Cleavage stimulation factor subunit 2 tau variant (CSTF2T) in Chlorocebus sabaeus [A0A0D9SAU0]

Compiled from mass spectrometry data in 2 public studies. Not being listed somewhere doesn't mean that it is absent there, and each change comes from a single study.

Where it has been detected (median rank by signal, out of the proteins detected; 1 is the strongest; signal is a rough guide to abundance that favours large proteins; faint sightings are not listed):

• COS-7 cells | #1800 of 7900 (1 study)
• Vero E6 cells (Chlorocebus sabaeus with Severe acute respiratory syndrome coronavirus 2) | #2100 of 6100 (1 study)
• Vero E6 cells | #2100 of 6100 (1 study)